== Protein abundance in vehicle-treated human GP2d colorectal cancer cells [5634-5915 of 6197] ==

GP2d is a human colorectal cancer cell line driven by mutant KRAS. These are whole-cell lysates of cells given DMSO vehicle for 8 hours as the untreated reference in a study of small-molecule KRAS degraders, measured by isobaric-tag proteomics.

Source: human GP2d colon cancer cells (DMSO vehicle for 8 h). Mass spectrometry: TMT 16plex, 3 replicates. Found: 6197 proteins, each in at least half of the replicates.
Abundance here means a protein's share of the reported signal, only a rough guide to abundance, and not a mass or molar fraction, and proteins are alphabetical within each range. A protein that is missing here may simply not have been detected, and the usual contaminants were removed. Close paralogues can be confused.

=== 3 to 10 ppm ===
BRCA1-A complex subunit Abraxas 1 (ABRAXAS1); Probable inactive tRNA-specific adenosine deaminase-like protein 3 (ADAT3); Type-1 angiotensin II receptor-associated protein (AGTRAP); A-kinase anchor protein 10, mitochondrial (AKAP10); GDP-Man:Man(3)GlcNAc(2)-PP-Dol alpha-1,2-mannosyltransferase (ALG11); Nucleic acid dioxygenase ALKBH1 (ALKBH1); N-acetylglucosamine-6-phosphate deacetylase (AMDHD2); AP-1 complex-associated regulatory protein (AP1AR); AP-4 complex subunit sigma-1 (AP4S1); Amyloid protein-binding protein 2 (APPBP2); Rho GTPase-activating protein 29 (ARHGAP29); AT-rich interactive domain-containing protein 5B (ARID5B); ATPase family AAA domain-containing protein 5 (ATAD5); Atlastin-1 (ATL1); ATP synthase mitochondrial F1 complex assembly factor 2 (ATPAF2); All-trans retinoic acid-induced differentiation factor (ATRAID); Axin-2 (AXIN2); Beta-1,4-galactosyltransferase 3 (B4GALT3); Beta-1,4-galactosyltransferase 4 (B4GALT4); Protein BANP (BANP); B-cell CLL/lymphoma 9-like protein (BCL9L); BEN domain-containing protein 3 (BEND3); Bridge-like lipid transfer protein family member 2 (BLTP2); Protein BRICK1 (BRK1).
Bromodomain and WD repeat-containing protein 1 (BRWD1); Mitochondrial protein C2orf69 (C2orf69); Uncharacterized protein C3orf38 (C3orf38); Calmodulin-like protein 4 (CALML4); Caspase recruitment domain-containing protein 10 (CARD10); Carnosine N-methyltransferase (CARNMT1); Caspase-5 (CASP5); E3 ubiquitin-protein ligase CBL-C (CBLC); E3 ubiquitin-protein ligase Hakai (CBLL1); Coiled-coil domain-containing protein 186 (CCDC186); Coiled-coil domain-containing protein 50 (CCDC50); CD99 antigen (CD99); Cyclin-dependent kinase 16 (CDK16); Centrosomal protein of 44 kDa (CEP44); Cilia- and flagella-associated protein 36 (CFAP36); Cytoskeleton-associated protein 2-like (CKAP2L); CREB-regulated transcription coactivator 3 (CRTC3); Very large A-kinase anchor protein (CRYBG3); Beta-catenin-interacting protein 1 (CTNNBIP1); CUE domain-containing protein 2 (CUEDC2); Sphingolipid delta(4)-desaturase DES1 (DEGS1); Sphingolipid delta(4)-desaturase/C4-monooxygenase DES2 (DEGS2); DENN domain-containing protein 11 (DENND11); Desumoylating isopeptidase 1 (DESI1).
Diacylglycerol kinase alpha (DGKA); Diacylglycerol kinase zeta (DGKZ); Dehydrogenase/reductase SDR family member 1 (DHRS1); Disks large-associated protein 4 (DLGAP4); DmX-like protein 1 (DMXL1); Protein Dr1 (DR1); Ribonuclease 3 (DROSHA); Kinetochore-associated protein DSN1 homolog (DSN1); Dystrobrevin beta (DTNB/DTNA); EH domain-binding protein 1-like protein 1 (EHBP1L1); Engulfment and cell motility protein 2 (ELMO2); Beta-enolase (ENO3); Epsin-1 (EPN1); Steroid hormone receptor ERR1 (ESRRA); FAS-associated death domain protein (FADD); Protein FAM76B (FAM76B); Fanconi anemia group A protein (FANCA); FAST kinase domain-containing protein 3, mitochondrial (FASTKD3); F-box DNA helicase 1 (FBH1); Fructose-1,6-bisphosphatase 1 (FBP1); F-box only protein 38 (FBXO38); F-box only protein 4 (FBXO4); Protein fem-1 homolog B (FEM1B); Fasciculation and elongation protein zeta-2 (FEZ2).
FHF complex subunit HOOK-interacting protein 2B (FHIP2B); Hepatocyte nuclear factor 3-alpha (FOXA1); Ferric-chelate reductase 1 (FRRS1); Alpha-(1,3)-fucosyltransferase 4 (FUT4); Guanylate-binding protein 1 (GBP1/GBP2); Lysophospholipase D GDPD3 (GDPD3); Gametogenetin-binding protein 2 (GGNBP2); Glycerol kinase (GK/GK3); G patch domain-containing protein 11 (GPATCH11); Protein GPR15LG (GPR15LG); Glutathione peroxidase 2 (GPX2); GRAM domain-containing protein 4 (GRAMD4); Progranulin (GRN); Glutathione S-transferase theta-2B (GSTT2B/GSTT2); General transcription factor IIH subunit 3 (GTF2H3); 5-taurinomethyluridine-[tRNA] synthase subunit GTPB3, mitochondrial (GTPBP3); GDH/6PGL endoplasmic bifunctional protein (H6PD); Histone deacetylase 3 (HDAC3); Histone deacetylase 7 (HDAC7); E3 ISG15--protein ligase HERC5 (HERC5); Protein HID1 (HID1); HMG domain-containing protein 4 (HMGXB4); Hepatocyte nuclear factor 1-alpha (HNF1A); BLOC-2 complex member HPS5 (HPS5).
Intraflagellar transport protein 80 homolog (IFT80/TRIM59); INO80 complex subunit C (INO80C); Inositol polyphosphate 5-phosphatase K (INPP5K); Interferon regulatory factor 8 (IRF8); Junctophilin-1 (JPH1); Transcription factor JunD (JUND); Histone acetyltransferase KAT6B (KAT6B); BTB/POZ domain-containing protein KCTD5 (KCTD5); Lysine-specific histone demethylase 2 (KDM1B); Lysine-specific demethylase 6A (KDM6A/UTY); Sickle tail protein homolog (KIAA1217); Kinesin-like protein KIF18B (KIF18B); Kelch-like protein 12 (KLHL12); Lethal(3)malignant brain tumor-like protein 2 (L3MBTL2); Laminin subunit beta-3 (LAMB3); tRNA wybutosine-synthesizing protein 4 (LCMT2); Leukocyte receptor cluster member 8 (LENG8); Galectin-7 (LGALS7); Endothelial lipase (LIPG); Leucine-rich repeat-containing protein 42 (LRRC42); Macrophage immunometabolism regulator (MACIR); Mitotic spindle assembly checkpoint protein MAD2B (MAD2L2); Protein MAL2 (MAL2); Mitogen-activated protein kinase kinase kinase 4 (MAP3K4).
Mitogen-activated protein kinase 7 (MAPK7); Microtubule-associated serine/threonine-protein kinase 2 (MAST2); Methylmalonyl-CoA epimerase, mitochondrial (MCEE); Multiple C2 and transmembrane domain-containing protein 2 (MCTP2); Enoyl-[acyl-carrier-protein] reductase, mitochondrial (MECR); Mediator of RNA polymerase II transcription subunit 13 (MED13); Mediator of RNA polymerase II transcription subunit 21 (MED21); Mediator of RNA polymerase II transcription subunit 28 (MED28); Mesoderm-specific transcript homolog protein (MEST); RNA-binding protein MEX3D (MEX3D); Major facilitator superfamily domain-containing protein 9 (MFSD9); E3 ubiquitin-protein ligase MGRN1 (MGRN1); E3 ubiquitin-protein ligase MIB1 (MIB1); Mesoderm induction early response protein 3 (MIER3); Protein MIS12 homolog (MIS12); Muskelin (MKLN1); Protein AF-9 (MLLT3); Target of rapamycin complex subunit LST8 (MLST8); Carbohydrate-responsive element-binding protein (MLXIPL); Matrix metalloproteinase-15 (MMP15); Myosin phosphatase Rho-interacting protein (MPRIP); Small ribosomal subunit protein uS14m (MRPS14); Small ribosomal subunit protein uS3m (MRPS24); DNA mismatch repair protein Msh6 (MSH6).
ATP synthase F(0) complex subunit a (MT-ATP6); NADH-ubiquinone oxidoreductase chain 1 (MT-ND1); NADH-ubiquinone oxidoreductase chain 5 (MT-ND5); Metal-response element-binding transcription factor 2 (MTF2); Mitochondrial translation release factor in rescue (MTRFR); SOSS complex subunit B1 (NABP2); Protein NCBP2AS2 (NCBP2AS2); Endonuclease 8-like 2 (NEIL2); Transcriptional repressor NF-X1 (NFX1); Nischarin (NISCH); Nicotinamide riboside kinase 1 (NMRK1); Glycylpeptide N-tetradecanoyltransferase 2 (NMT2); GATOR1 complex protein NPRL2 (NPRL2); Protein N-terminal asparagine amidohydrolase (NTAN1); NUAK family SNF1-like kinase 2 (NUAK2); Mitochondrial coenzyme A diphosphatase NUDT8 (NUDT8); Optineurin (OPTN); Transmembrane prolyl 4-hydroxylase (P4HTM); Pantothenate kinase 1 (PANK1); PAX-interacting protein 1 (PAXIP1); Pecanex-like protein 3 (PCNX3); Retinal rod rhodopsin-sensitive cGMP 3',5'-cyclic phosphodiesterase subunit delta (PDE6D); Plasmanylethanolamine desaturase 1 (PEDS1); E3 SUMO-protein ligase PIAS1 (PIAS1).
N-acetylglucosaminyl-phosphatidylinositol de-N-acetylase (PIGL); GPI ethanolamine phosphate transferase 3, catalytic subunit (PIGO); 1-phosphatidylinositol 3-phosphate 5-kinase (PIKFYVE); Urokinase plasminogen activator surface receptor (PLAUR); Puratrophin-1 (PLEKHG4); Protein O-glucosyltransferase 2 (POGLUT2); DNA-directed RNA polymerase III subunit RPC3 (POLR3C); Protein O-mannose kinase (POMK); Ribonuclease P/MRP protein subunit POP5 (POP5); Serine/threonine-protein phosphatase 2B catalytic subunit beta isoform (PPP3CB); Serine/threonine-protein phosphatase 6 regulatory subunit 2 (PPP6R2); cAMP-dependent protein kinase type I-beta regulatory subunit (PRKAR1B); Proline-rich protein 15-like protein (PRR15L); Pentatricopeptide repeat-containing protein 2, mitochondrial (PTCD2); Transcriptional regulator protein Pur-beta (PURB); Pseudouridylate synthase PUS7L (PUS7L); PX domain-containing protein kinase-like protein (PXK); Apoptosis-associated speck-like protein containing a CARD (PYCARD); R3H and coiled-coil domain-containing protein 1 (R3HCC1); Ras-related protein Rab-28 (RAB28); Rab-3A-interacting protein (RAB3IP); Ras-related protein Rab-40C (RAB40C/RAB40B); DNA repair and recombination protein RAD54B (RAD54B); Helicase ARIP4 (RAD54L2).
RNA-binding protein 4B (RBM4B/RBM4); RCC1-like G exchanging factor-like protein (RCC1L); Retinol dehydrogenase 10 (RDH10); Reticulophagy regulator 1 (RETREG1); Regulator of G-protein signaling 3 (RGS3); Rhomboid domain-containing protein 2 (RHBDD2); RecQ-mediated genome instability protein 1 (RMI1); RecQ-mediated genome instability protein 2 (RMI2); E3 ubiquitin-protein ligase RNF126 (RNF126); E3 ubiquitin-protein ligase RNF149 (RNF149); E3 ubiquitin-protein ligase RNF25 (RNF25); Ribosomal protein uL24-like (RPL26L1); Ribonuclease P protein subunit p25 (RPP25); Rotatin (RTTN); Somatomedin-B and thrombospondin type-1 domain-containing protein (SBSPON); Secernin-3 (SCRN3); Stromal cell-derived factor 2 (SDF2); Epimerase family protein SDR39U1 (SDR39U1); Sentrin-specific protease 8 (SENP8); Sideroflexin-3 (SFXN3); Sideroflexin-5 (SFXN5); SH2B adapter protein 1 (SH2B1); SUMO-interacting motif-containing protein 1 (SIMC1); Signal-induced proliferation-associated 1-like protein 3 (SIPA1L3).
NAD-dependent protein deacylase sirtuin-5, mitochondrial (SIRT5); Spindle and kinetochore-associated protein 3 (SKA3); Ski oncogene (SKI); Monocarboxylate transporter 10 (SLC16A10); Mitochondrial 2-oxodicarboxylate carrier (SLC25A21); Mitochondrial outer membrane protein SLC25A46 (SLC25A46); Long-chain fatty acid transport protein 3 (SLC27A3); Proton-coupled zinc antiporter SLC30A9, mitochondrial (SLC30A9); Glucose-6-phosphate exchanger SLC37A4 (SLC37A4); Sodium-coupled neutral amino acid transporter 7 (SLC38A7); Guanine nucleotide exchange protein SMCR8 (SMCR8); Nonsense-mediated mRNA decay factor SMG7 (SMG7); snRNA-activating protein complex subunit 4 (SNAPC4); Son of sevenless homolog 1 (SOS1); Nuclear body protein SP140-like protein (SP140L); Kinetochore protein Spc24 (SPC24); Spatacsin (SPG11); Protein sprouty homolog 4 (SPRY4); Spectrin beta chain, non-erythrocytic 2 (SPTBN2); Serine racemase (SRR); Single-stranded DNA-binding protein 3 (SSBP3/SSBP2/SSBP4); Serine/threonine-protein kinase 17B (STK17B); Syntaxin-binding protein 5 (STXBP5); Transcription factor SPT20 homolog (SUPT20H).
KICSTOR complex protein SZT2 (SZT2); Transport and Golgi organization protein 2 homolog (TANGO2); Trichohyalin (TCHH); Tectonin beta-propeller repeat-containing protein 2 (TECPR2); Transcription factor AP-4 (TFAP4); Mitochondrial import inner membrane translocase subunit Tim22 (TIMM22); Transmembrane protein 120A (TMEM120A); Protein kish-B (TMEM167B); Transmembrane protein 238 (TMEM238); Membralin (TMEM259); Transmembrane protein 54 (TMEM54); Transmembrane protease serine 2 (TMPRSS2); Torsin-2A (TOR2A); TNF receptor-associated factor 4 (TRAF4); E3 ubiquitin-protein ligase TRIM37 (TRIM37); 18S rRNA aminocarboxypropyltransferase (TSR3); Thiosulfate:glutathione sulfurtransferase (TSTD1); Tetratricopeptide repeat protein 17 (TTC17); Tetratricopeptide repeat protein 9C (TTC9C); Alpha-tocopherol transfer protein (TTPA); Non-receptor tyrosine-protein kinase TYK2 (TYK2); Upstream-binding protein 1 (UBP1); UBX domain-containing protein 8 (UBXN8); Ubiquitin-fold modifier-conjugating enzyme 1 (UFC1).
Protein unc-93 homolog B1 (UNC93B1); Ubiquitin carboxyl-terminal hydrolase 11 (USP11); Ubiquitin carboxyl-terminal hydrolase 12 (USP12/USP46); Ubiquitin carboxyl-terminal hydrolase 38 (USP38); UV radiation resistance-associated gene protein (UVRAG); Vitamin K epoxide reductase complex subunit 1 (VKORC1); WD repeat-containing protein WRAP73 (WRAP73); DNA repair protein complementing XP-A cells (XPA); DNA repair protein XRCC3 (XRCC3); Protein YIF1B (YIF1B); Zinc finger BED domain-containing protein 5 (ZBED5); mRNA decay activator protein ZFP36L2 (ZFP36L2); Zinc finger MYND domain-containing protein 11 (ZMYND11); Zinc finger protein 511 (ZNF511); Zinc finger protein 587 (ZNF587/ZNF417/ZNF814); Zinc finger protein 696 (ZNF696); Zinc finger protein 714 (ZNF714/ZNF141/ZNF92/…); Zinc finger protein 787 (ZNF787).